== ST8SIA2 (Alpha-2,8-sialyltransferase 8B) in Homo sapiens [Q92186] ==

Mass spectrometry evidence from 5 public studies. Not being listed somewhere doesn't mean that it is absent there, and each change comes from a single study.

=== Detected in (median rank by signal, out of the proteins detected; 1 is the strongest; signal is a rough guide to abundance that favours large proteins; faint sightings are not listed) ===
  cortical organoids	#2700 of 6100 (1 study)

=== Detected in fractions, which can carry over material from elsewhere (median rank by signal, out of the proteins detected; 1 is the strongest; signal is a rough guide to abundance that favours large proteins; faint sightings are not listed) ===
  myotubes, culture medium	#730 of 2500 (1 study)

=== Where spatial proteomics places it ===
  plasma membrane	iNeurons

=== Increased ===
  human cerebral organoids derived from stem cells | day 70 vs day 0 of differentiation | 2.6-fold (n=4)
  human cerebral organoids derived from stem cells | day 120 vs day 0 of differentiation | 2.9-fold (n=4)
  10-week cortical organoids differentiated from human induced pluripotent stem cells vs human induced pluripotent stem cells (UCLiOO017-A-1 line) | cortical organoids (IDMA medium) vs undifferentiated iPSCs | quantified only in IDMA organoid (n=3)
  10-week cortical organoids differentiated from human induced pluripotent stem cells vs human induced pluripotent stem cells (UCLiOO017-A-1 line) | cortical organoids (BrainPhys medium) vs undifferentiated iPSCs | quantified only in BrainPhys organoid (n=3)
  human KOLF2.1J iPSCs differentiated into neurons in culture | day 3 of neuronal differentiation vs undifferentiated iPSCs | quantified only in day 3 (n=5)
  human KOLF2.1J iPSCs differentiated into neurons in culture | day 7 of neuronal differentiation vs undifferentiated iPSCs | quantified only in day 7 (n=5)
  human KOLF2.1J iPSCs differentiated into neurons in culture | day 10 of neuronal differentiation vs undifferentiated iPSCs | quantified only in day 10 (n=5)
  human KOLF2.1J iPSCs differentiated into neurons in culture | day 14 of neuronal differentiation vs undifferentiated iPSCs | quantified only in day 14 (n=5); this study has 2 more such comparisons

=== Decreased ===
  conditioned medium of immortalized Duchenne muscular dystrophy human myotubes | TGFb1 (20 ng/ml, 5 h) vs untreated, both with control siRNA | 1.9-fold (n=3)
  conditioned medium of immortalized Duchenne muscular dystrophy human myotubes | SETDB1 knockdown vs control siRNA, both with TGFb1 | 3.6-fold (n=3)
  conditioned medium of immortalized Duchenne muscular dystrophy human myotubes | TGFb1 (20 ng/ml, 5 h) vs untreated, both with SETDB1 knockdown | 2.9-fold (n=3)